**At1g78820, EP1-like glycoprotein 1 in Arabidopsis thaliana**

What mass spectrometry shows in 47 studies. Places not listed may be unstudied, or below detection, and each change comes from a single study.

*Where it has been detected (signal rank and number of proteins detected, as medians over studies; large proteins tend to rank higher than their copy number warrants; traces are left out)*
- seedling (Arabidopsis thaliana with Actinacidiphila bryophytorum)  #460 of 2400 (1 study)
- seedling (Arabidopsis thaliana with Actinacidiphila cocklensis)  #470 of 2400 (1 study)
- leaf epidermis  #850 of 3700 (1 study)
- leaf epidermis (Arabidopsis thaliana with Fusarium graminearum)  #960 of 3600 (1 study)
- leaf  #870 of 2700 (10 studies, middle half 560 to 1500)
- shoot  #1200 of 4100 (6 studies, 390 to 1800)
- whole plant  #1400 of 4600 (5 studies, 530 to 2000)
- seedling  #1300 of 3800 (17 studies, middle half 940 to 1800)
- rosette  #2200 of 4600 (2 studies, 1800 to 2500)
- root  #3900 of 7300 (2 studies, 2600 to 5200)

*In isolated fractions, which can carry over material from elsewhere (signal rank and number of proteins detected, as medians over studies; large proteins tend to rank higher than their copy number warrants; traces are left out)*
- leaf apoplast, apoplastic fluid (Arabidopsis thaliana with Albugo laibachii)  #33 of 2000 (1 study)
- leaf apoplast, apoplastic fluid (Arabidopsis thaliana with Albugo candida)  #39 of 2000 (1 study)
- leaf, cell wall  #57 of 2300 (1 study)
- rosette, apoplast  #51 of 820 (1 study)
- leaf apoplast, apoplastic fluid  #72 of 1400 (2 studies, 15 to 130)
- leaf, plasmodesmata  #29 of 150 (1 study)
- leaf, apoplastic fluid  #330 of 1300 (1 study)
- leaf nuclei, nuclear extract  #400 of 1600 (1 study)

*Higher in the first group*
- leaves of hydroponically grown Arabidopsis thaliana plants carrying dexamethasone-inducible Agrobacterium ipt (DEX:IPT); cold (5 °C, 7 days) in the dark vs 20 °C at standard light, both with dexamethasone: 1.8x
- whole seedlings of Arabidopsis thaliana Col-0 grown 3 days in the dark; 72 h white light vs 0 h (etiolated): 3.1x (n=3)
- whole seedlings of Arabidopsis thaliana Col-0 grown 3 days in the dark; 96 h white light vs 0 h (etiolated): 2.7x (n=3)
- 3-day-old Arabidopsis thaliana seedlings; bpg2-2 mutant vs wild type: 2.1x (n=3)
- 3-day-old Arabidopsis thaliana seedlings; heterozygous uS10c deletion vs wild type: 1.8x (n=3)
- 3-day-old Arabidopsis thaliana seedlings; bpg2 mutant with heterozygous uS10c deletion vs wild type: 3.2x (n=3)
- seedlings of Arabidopsis thaliana Col-0; 150 mM NaCl for 2 days vs untreated, in Col-0: 1.6x (n=3)
- axenic Arabidopsis thaliana seedlings grown in vitro for 24 days; chs5 mutant vs Col-0 wild type, both mock-inoculated: 1.5x (n=3)
- rof1 rof2 double mutant Arabidopsis thaliana seedlings vs wild-type Arabidopsis thaliana seedlings; rof1 rof2 double mutant vs wild type, both at 22 °C: 2.2x (n=3)
- 6-day-old Arabidopsis thaliana Col-0 seedlings; lincomycin vs untreated, in Col-0: 2x (n=3)

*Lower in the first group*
- rosette leaves of Arabidopsis thaliana Col-0 plants; combined high light and chilling stress (72 h) vs control conditions, in Col-0: 1.6x (n=3)
- Arabidopsis thaliana Col-0 plants; nitrogen starvation vs control with nitrogen: 17x (n=4)
- Arabidopsis thaliana plants; nitrogen starvation vs control with nitrogen, in atg5 knockout: 40x (n=4)
- Arabidopsis thaliana plants; nitrogen starvation vs control with nitrogen, in atg7 knockout: 17x (n=4)

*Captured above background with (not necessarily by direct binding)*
- AtGRP7 RNA-bait pull-downs from nuclear protein extract of Arabidopsis thaliana seedlings vs empty-bead pull-downs from nuclear protein extract of Arabidopsis thaliana seedlings; AtGRP7 RNA bait pull-down vs empty beads: 4.3x (n=4)